== Cavia porcellus AGRN – Uncharacterized protein ==

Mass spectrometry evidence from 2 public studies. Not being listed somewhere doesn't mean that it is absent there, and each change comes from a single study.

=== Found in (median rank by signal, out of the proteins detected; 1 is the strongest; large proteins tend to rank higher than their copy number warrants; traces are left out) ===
• choroid  rank 800 of 6700 (1 study)
• sclera  rank 1200 of 6100 (1 study)
• cochlea  rank 860 of 1300 (1 study)
• retina  rank 4300 of 6600 (1 study)